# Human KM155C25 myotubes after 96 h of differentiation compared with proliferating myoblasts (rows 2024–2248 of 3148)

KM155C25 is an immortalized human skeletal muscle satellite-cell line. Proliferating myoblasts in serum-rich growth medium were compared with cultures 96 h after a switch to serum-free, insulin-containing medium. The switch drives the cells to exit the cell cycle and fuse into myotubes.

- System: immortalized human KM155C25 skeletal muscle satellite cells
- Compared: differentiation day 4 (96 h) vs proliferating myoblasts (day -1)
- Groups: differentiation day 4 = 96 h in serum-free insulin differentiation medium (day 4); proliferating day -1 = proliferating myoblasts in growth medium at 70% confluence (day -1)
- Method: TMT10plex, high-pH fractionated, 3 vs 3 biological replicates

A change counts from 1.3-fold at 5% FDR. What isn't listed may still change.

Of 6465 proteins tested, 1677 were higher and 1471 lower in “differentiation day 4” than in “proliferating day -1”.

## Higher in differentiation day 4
Gene name,Name,Factor,q
SORT1,Sortilin,1.5×,0.0002
UBE2F,NEDD8-conjugating enzyme UBE2F,1.5×,9e-05
ATP1B1,Sodium/potassium-transporting ATPase subunit beta-1,1.5×,0.0001
WDR37,WD repeat-containing protein 37,1.5×,0.0001
HK2,Hexokinase-2,1.5×,0.0001
PURA,Transcriptional activator protein Pur-alpha,1.5×,0.0002
RABGAP1,Rab GTPase-activating protein 1,1.5×,0.0001
GORASP2,Golgi reassembly-stacking protein 2,1.5×,0.0001
POMGNT2,"Protein O-linked-mannose beta-1,4-N-acetylglucosaminyltransferase 2",1.5×,0.0008
GGT5,Glutathione hydrolase 5 proenzyme,1.5×,0.0001
PRDX2,Peroxiredoxin-2,1.5×,0.0002
TMEM192,Transmembrane protein 192,1.5×,0.0001
NARS1,"Asparagine--tRNA ligase, cytoplasmic",1.5×,0.0001
NDUFA9,"NADH dehydrogenase [ubiquinone] 1 alpha subcomplex subunit 9, mitochondrial",1.5×,0.0001
BCKDHA,"2-oxoisovalerate dehydrogenase subunit alpha, mitochondrial",1.5×,0.0004
ZBTB10,Zinc finger and BTB domain-containing protein 10,1.5×,0.002
RAB6A,Ras-related protein Rab-6A,1.5×,0.0001
PDIA3,Protein disulfide-isomerase A3,1.5×,0.0001
SRPK2,SRSF protein kinase 2,1.5×,0.0001
ECI1,"Enoyl-CoA delta isomerase 1, mitochondrial",1.5×,0.0002
PPP1R14B,Protein phosphatase 1 regulatory subunit 14B,1.5×,0.0002
SIRT5,"NAD-dependent protein deacylase sirtuin-5, mitochondrial",1.5×,0.0003
DCAF1,DDB1- and CUL4-associated factor 1,1.5×,0.0001
LRRN4CL,LRRN4 C-terminal-like protein,1.5×,0.0006
PARS2,"Probable proline--tRNA ligase, mitochondrial",1.5×,0.0009
NADK2,"NAD kinase 2, mitochondrial",1.5×,0.0001
NDUFB6,NADH dehydrogenase [ubiquinone] 1 beta subcomplex subunit 6,1.5×,0.0001
SPTY2D1,Protein SPT2 homolog,1.5×,0.0006
R3HDM4,R3H domain-containing protein 4,1.5×,0.003
OGFOD3,2-oxoglutarate and iron-dependent oxygenase domain-containing protein 3,1.5×,8e-05
MRPL55,Large ribosomal subunit protein mL55,1.5×,0.0002
GMDS,"GDP-mannose 4,6 dehydratase",1.5×,0.0004
VAT1,Synaptic vesicle membrane protein VAT-1 homolog,1.5×,0.0002
KLHDC10,Kelch domain-containing protein 10,1.5×,0.004
NDUFC2,NADH dehydrogenase [ubiquinone] 1 subunit C2,1.5×,0.0001
DNAJC30,"DnaJ homolog subfamily C member 30, mitochondrial",1.5×,0.0002
SNX13,Sorting nexin-13,1.5×,0.002
TXNRD2,"Thioredoxin reductase 2, mitochondrial",1.5×,0.0001
ATP5F1D,"ATP synthase F(1) complex subunit delta, mitochondrial",1.5×,0.0002
SSH3,Protein phosphatase Slingshot homolog 3,1.5×,0.0001
DECR1,"2,4-dienoyl-CoA reductase [(3E)-enoyl-CoA-producing], mitochondrial",1.5×,9e-05
ACOT9,"Acyl-coenzyme A thioesterase 9, mitochondrial",1.5×,0.0001
USP5,Ubiquitin carboxyl-terminal hydrolase 5,1.5×,0.0001
MTMR1,Phosphatidylinositol-3-phosphate phosphatase MTMR1,1.5×,0.0001
TAPBP,Tapasin,1.5×,0.0003
UBE2D1,Ubiquitin-conjugating enzyme E2 D1,1.5×,0.0001
IMMT,MICOS complex subunit MIC60,1.5×,0.0001
LARS1,"Leucine--tRNA ligase, cytoplasmic",1.5×,0.0001
TERF1,Telomeric repeat-binding factor 1,1.5×,0.0002
GM2A,Ganglioside GM2 activator,1.5×,0.0002
SBF1,Myotubularin-related protein 5,1.5×,0.0001
NDUFV1,"NADH dehydrogenase [ubiquinone] flavoprotein 1, mitochondrial",1.5×,0.0001
DPP3,Dipeptidyl peptidase 3,1.5×,0.0001
AMPD2,AMP deaminase 2,1.5×,0.0001
C8orf82,UPF0598 protein C8orf82,1.5×,0.004
TSC1,Hamartin,1.5×,0.0001
THYN1,Thymocyte nuclear protein 1,1.5×,0.0001
STAT2,Signal transducer and activator of transcription 2,1.5×,0.0001
GNL3L,Guanine nucleotide-binding protein-like 3-like protein,1.5×,0.0004
SLC33A1,Acetyl-coenzyme A transporter 1,1.5×,0.0001
AMZ2,Archaemetzincin-2,1.5×,0.0004
PSMA4,Proteasome subunit alpha type-4,1.5×,0.001
PHLDB2,Pleckstrin homology-like domain family B member 2,1.4×,0.0001
RDH13,Retinol dehydrogenase 13,1.4×,0.0001
CERT1,Ceramide transfer protein,1.4×,0.0002
RNF146,E3 ubiquitin-protein ligase RNF146,1.4×,0.003
ITGA4,Integrin alpha-4,1.4×,0.0003
EXOG,"Nuclease EXOG, mitochondrial",1.4×,0.0001
AP3M2,AP-3 complex subunit mu-2,1.4×,0.0001
RIDA,2-iminobutanoate/2-iminopropanoate deaminase,1.4×,0.0001
TMEM11,"Transmembrane protein 11, mitochondrial",1.4×,0.0006
FUT11,GDP-fucose protein O-fucosyltransferase 4,1.4×,0.002
EXOC6B,Exocyst complex component 6B,1.4×,0.0005
PRKAA1,5'-AMP-activated protein kinase catalytic subunit alpha-1,1.4×,0.0001
AKR1B1,Aldo-keto reductase family 1 member B1,1.4×,0.002
STING1,Stimulator of interferon genes protein,1.4×,0.0002
RALGAPA1,Ral GTPase-activating protein subunit alpha-1,1.4×,0.0003
SZT2,KICSTOR complex protein SZT2,1.4×,0.01
ADCY5,Adenylate cyclase type 5,1.4×,0.03
PARK7,Parkinson disease protein 7,1.4×,0.0001
WASHC4,WASH complex subunit 4,1.4×,0.0001
HDGFL3,Hepatoma-derived growth factor-related protein 3,1.4×,0.0001
ATE1,Arginyl-tRNA--protein transferase 1,1.4×,0.0001
IMPACT,Protein IMPACT,1.4×,0.0003
OSGEP,tRNA N6-adenosine threonylcarbamoyltransferase,1.4×,0.0001
PYURF,"Protein preY, mitochondrial",1.4×,0.0001
RBFOX2,RNA binding protein fox-1 homolog 2,1.4×,0.0003
ACTR1B,Beta-centractin,1.4×,0.0001
HM13,Signal peptide peptidase,1.4×,0.0001
PRKAG1,5'-AMP-activated protein kinase subunit gamma-1,1.4×,0.0001
SIX4,Homeobox protein SIX4,1.4×,0.009
AHCY,Adenosylhomocysteinase,1.4×,0.0001
NEDD4L,E3 ubiquitin-protein ligase NEDD4-like,1.4×,0.0001
HTRA2,"Serine protease HTRA2, mitochondrial",1.4×,0.0001
APOOL,MICOS complex subunit MIC27,1.4×,0.0002
ARHGAP23,Rho GTPase-activating protein 23,1.4×,0.0004
SERAC1,Protein SERAC1,1.4×,0.0004
REV3L,DNA polymerase zeta catalytic subunit,1.4×,0.01
PPFIA1,Liprin-alpha-1,1.4×,9e-05
MLLT3,Protein AF-9,1.4×,0.0005
HAX1,HCLS1-associated protein X-1,1.4×,0.0009
ITGA11,Integrin alpha-11,1.4×,0.0003
PGK1,Phosphoglycerate kinase 1,1.4×,0.0001
LSP1,Lymphocyte-specific protein 1,1.4×,0.0001
STX17,Syntaxin-17,1.4×,0.0009
LAMTOR3,Ragulator complex protein LAMTOR3,1.4×,0.0001
MAN1A2,"Mannosyl-oligosaccharide 1,2-alpha-mannosidase IB",1.4×,0.0004
TXN2,"Thioredoxin, mitochondrial",1.4×,0.0001
SETD3,Actin-histidine N-methyltransferase,1.4×,0.0001
TRMT2A,tRNA (uracil-5-)-methyltransferase homolog A,1.4×,0.0002
GRIPAP1,GRIP1-associated protein 1,1.4×,0.0001
STT3A,Dolichyl-diphosphooligosaccharide--protein glycosyltransferase subunit STT3A,1.4×,0.0002

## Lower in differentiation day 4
Symbol,Protein,Factor,q
FNBP1L,Formin-binding protein 1-like,1.4×,0.0001
MEAK7,MTOR-associated protein MEAK7,1.4×,0.0001
APBB2,Amyloid beta precursor protein binding family B member 2,1.4×,0.001
SLC25A10,Mitochondrial dicarboxylate carrier,1.4×,0.0005
TCF20,Transcription factor 20,1.4×,0.002
XRCC6,X-ray repair cross-complementing protein 6,1.4×,0.001
TM9SF3,Transmembrane 9 superfamily member 3,1.4×,0.001
RBM15B,Putative RNA-binding protein 15B,1.4×,0.02
RRP9,U3 small nucleolar RNA-interacting protein 2,1.4×,0.0002
UBE2Z,Ubiquitin-conjugating enzyme E2 Z,1.4×,0.0003
MCRIP1,Mapk-regulated corepressor-interacting protein 1,1.4×,0.0002
PYGB,"Glycogen phosphorylase, brain form",1.4×,0.0001
MTA2,Metastasis-associated protein MTA2,1.4×,0.0001
POSTN,Periostin,1.4×,0.002
HNRNPH1,Heterogeneous nuclear ribonucleoprotein H,1.4×,0.0008
PTP4A2,Protein tyrosine phosphatase type IVA 2,1.4×,0.0004
PXDN,Peroxidasin homolog,1.4×,0.0001
PPP1R10,Serine/threonine-protein phosphatase 1 regulatory subunit 10,1.4×,0.0001
NCS1,Neuronal calcium sensor 1,1.4×,0.0001
CUSTOS,Protein CUSTOS,1.4×,0.0008
MKLN1,Muskelin,1.4×,0.002
PDS5A,Sister chromatid cohesion protein PDS5 homolog A,1.4×,0.0001
PPIL2,RING-type E3 ubiquitin-protein ligase PPIL2,1.4×,0.006
RAN,GTP-binding nuclear protein Ran,1.4×,0.0001
BCAS2,Pre-mRNA-splicing factor SPF27,1.4×,0.0007
BCCIP,BRCA2 and CDKN1A-interacting protein,1.4×,0.0008
MIER3,Mesoderm induction early response protein 3,1.4×,0.002
OSBPL8,Oxysterol-binding protein-related protein 8,1.4×,0.0001
YIPF5,Protein YIPF5,1.4×,0.002
KAT6A,Histone acetyltransferase KAT6A,1.4×,0.002
PIK3C2A,Phosphatidylinositol 4-phosphate 3-kinase C2 domain-containing subunit alpha,1.4×,0.0002
EXOSC4,Exosome complex component RRP41,1.4×,0.0003
TCP11L1,T-complex protein 11-like protein 1,1.4×,0.0001
RAB8A,Ras-related protein Rab-8A,1.4×,0.0002
NAT10,RNA cytidine acetyltransferase,1.4×,0.0001
MPG,DNA-3-methyladenine glycosylase,1.4×,0.0002
RING1,E3 ubiquitin-protein ligase RING1,1.4×,0.0003
CENPB,Major centromere autoantigen B,1.4×,0.0001
TCHP,Trichoplein keratin filament-binding protein,1.4×,0.002
BAZ1B,Tyrosine-protein kinase BAZ1B,1.4×,0.0001
SHKBP1,SH3KBP1-binding protein 1,1.4×,0.0003
LPCAT1,Lysophosphatidylcholine acyltransferase 1,1.4×,0.0002
ZFAND2B,AN1-type zinc finger protein 2B,1.4×,0.004
GALNT1,Polypeptide N-acetylgalactosaminyltransferase 1,1.4×,0.0003
ATXN7,Ataxin-7,1.4×,0.0001
JMJD6,Bifunctional arginine demethylase and lysyl-hydroxylase JMJD6,1.4×,0.002
LTV1,Protein LTV1 homolog,1.4×,0.001
CACYBP,Calcyclin-binding protein,1.4×,0.0005
HDAC2,Histone deacetylase 2,1.4×,0.0001
MEAF6,Chromatin modification-related protein MEAF6,1.4×,0.0007
IMPDH2,Inosine-5'-monophosphate dehydrogenase 2,1.4×,0.0001
SRSF4,Serine/arginine-rich splicing factor 4,1.4×,0.0006
DPY30,Protein dpy-30 homolog,1.4×,0.0002
GABPA,GA-binding protein alpha chain,1.4×,0.0001
GPKOW,G-patch domain and KOW motifs-containing protein,1.4×,0.0001
USP10,Ubiquitin carboxyl-terminal hydrolase 10,1.4×,0.0002
SELENOT,Thioredoxin reductase-like selenoprotein T,1.4×,0.001
NEDD4,E3 ubiquitin-protein ligase NEDD4,1.4×,0.0001
TUBA4A,Tubulin alpha-4A chain,1.4×,0.002
MED8,Mediator of RNA polymerase II transcription subunit 8,1.4×,0.0002
PPME1,Protein phosphatase methylesterase 1,1.4×,0.0001
MLH1,DNA mismatch repair protein Mlh1,1.4×,0.0001
MOB3A,MOB kinase activator 3A,1.4×,0.0003
AAAS,Aladin,1.4×,0.007
TRADD,Tumor necrosis factor receptor type 1-associated DEATH domain protein,1.4×,0.0001
IQGAP1,Ras GTPase-activating-like protein IQGAP1,1.4×,0.0002
RER1,Protein RER1,1.4×,0.0005
CTDSPL2,CTD small phosphatase-like protein 2,1.4×,0.0001
DNAAF10,Dynein axonemal assembly factor 10,1.4×,0.002
EIF2A,Eukaryotic translation initiation factor 2A,1.4×,0.001
SLC25A6,ADP/ATP translocase 3,1.4×,0.0001
DYNC1H1,Cytoplasmic dynein 1 heavy chain 1,1.4×,0.0001
LMF2,Lipase maturation factor 2,1.4×,0.0001
RPL34,Large ribosomal subunit protein eL34,1.4×,0.002
GEMIN4,Gem-associated protein 4,1.4×,0.0001
ZNF189,Zinc finger protein 189,1.4×,0.0001
TRIM56,E3 ubiquitin-protein ligase TRIM56,1.4×,0.0001
SBNO1,Protein strawberry notch homolog 1,1.4×,0.002
PGLS,6-phosphogluconolactonase,1.4×,0.0002
TCEA1,Transcription elongation factor A protein 1,1.4×,0.0002
MYO1B,Unconventional myosin-Ib,1.4×,0.0001
RBM7,RNA-binding protein 7,1.4×,0.0002
NFX1,Transcriptional repressor NF-X1,1.4×,0.0004
NUP43,Nucleoporin Nup43,1.4×,0.0007
SCAF11,Protein SCAF11,1.4×,0.0002
CNTNAP1,Contactin-associated protein 1,1.4×,0.0004
RPS2,Small ribosomal subunit protein uS5,1.4×,0.0002
DLG5,Disks large homolog 5,1.4×,0.0002
TTI1,TELO2-interacting protein 1 homolog,1.4×,0.0002
CHMP1A,Charged multivesicular body protein 1a,1.4×,0.0001
RBBP4,Histone-binding protein RBBP4,1.4×,0.0003
CAMK1,Calcium/calmodulin-dependent protein kinase type 1,1.4×,0.0001
SLC30A7,Zinc transporter 7,1.4×,0.05
SAE1,SUMO-activating enzyme subunit 1,1.4×,0.0002
COMMD8,COMM domain-containing protein 8,1.4×,0.0005
WDR11,WD repeat-containing protein 11,1.4×,0.0001
SLC25A40,Mitochondrial glutathione transporter SLC25A40,1.4×,0.009
ARPC5,Actin-related protein 2/3 complex subunit 5,1.4×,0.0005
RP2,Protein XRP2,1.4×,0.0002
CNBP,CCHC-type zinc finger nucleic acid binding protein,1.4×,0.0002
SLC38A1,Sodium-coupled neutral amino acid symporter 1,1.4×,0.002
NEDD8,Ubiquitin-like protein NEDD8,1.4×,0.0001
MORF4L2,Mortality factor 4-like protein 2,1.4×,0.0001
RNGTT,mRNA-capping enzyme,1.4×,0.0005
JCAD,Junctional cadherin 5-associated protein,1.4×,0.0003
PLOD1,"Procollagen-lysine,2-oxoglutarate 5-dioxygenase 1",1.4×,0.0002
TMX3,Protein disulfide-isomerase TMX3,1.4×,0.0006
INO80,Chromatin-remodeling ATPase INO80,1.4×,0.005
SAMD9,Sterile alpha motif domain-containing protein 9,1.4×,0.0006
ACYP1,Acylphosphatase-1,1.4×,0.0002
SSNA1,Microtubule nucleation factor SSNA1,1.4×,0.0003
COPS2,COP9 signalosome complex subunit 2,1.4×,0.002
EMG1,Ribosomal RNA small subunit methyltransferase NEP1,1.4×,0.0002